## Caenorhabditis elegans mboa-6, Lysophospholipid acyltransferase 5

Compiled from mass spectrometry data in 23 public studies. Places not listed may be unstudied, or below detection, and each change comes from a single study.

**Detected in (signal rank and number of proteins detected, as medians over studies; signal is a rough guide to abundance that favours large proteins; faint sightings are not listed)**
* L4 larva — rank 890 of 3800 (2 studies, 890 to 900)
* intestine — rank 1000 of 2100 (1 study)
* whole body — rank 1700 of 5200 (6 studies, 560 to 2400)
* whole animal — rank 1700 of 5500 (2 studies, 1600 to 1800)
* larva — rank 1500 of 3300 (1 study)
* adult worm — rank 1200 of 2100 (1 study)
* whole organism — rank 2100 of 4800 (4 studies, 1200 to 2700)
* gravid adult — rank 1900 of 3400 (1 study)
* dauer larva — rank 2000 of 3100 (1 study)
* young adult — rank 3100 of 5200 (2 studies, 3000 to 3200)

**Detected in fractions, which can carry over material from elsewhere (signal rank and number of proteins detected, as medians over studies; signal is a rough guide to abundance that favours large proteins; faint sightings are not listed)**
* L4 larva, mitochondria — rank 420 of 5900 (1 study)
* whole animal, polysomes — rank 840 of 2900 (1 study)

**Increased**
* L3 larvae (exiting dauer) vs dauer larvae [whole daf-2(e1370) mutant Caenorhabditis elegans larvae]: 2.4x (n=3)
* day 15 vs day 1 of adulthood, wild type [whole adult C. elegans worms]: 1.6x (n=4)

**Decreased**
* adult day 10 vs adult day 1 [single whole adult Caenorhabditis elegans worms]: 1.7x (n=10)
* added Sip1 vs no added chaperone [soluble fraction of lysate from non-synchronized hsp-17 deletion Caenorhabditis elegans heated at 37 °C]: 3.8x (n=4)

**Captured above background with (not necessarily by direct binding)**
* SUTU-7::TurboID pull-down vs rab-3 promoter TurboID control pull-down [streptavidin pull-downs from whole-worm lysates of Caenorhabditis elegans]: 14x (n=3)
* SUTU-7::TurboID pull-down vs SEC-61.B TurboID control [streptavidin pull-downs of biotinylated proteins from whole L4/young adult Caenorhabditis elegans MP3 strain]: 2.1x (n=3)
* SUTU-7::TurboID pull-down in maco-1 mutant vs SEC-61.B TurboID control [streptavidin pull-downs of biotinylated proteins from whole L4/young adult Caenorhabditis elegans MP3 strain]: 2.3x (n=3)

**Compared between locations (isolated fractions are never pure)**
* gonad vs intestine, single-worm tissue [Caenorhabditis elegans]: 8.7x lower (n=6)
* gonad vs intestine, tissue pooled from five worms [Caenorhabditis elegans]: 7.8x lower (n=4)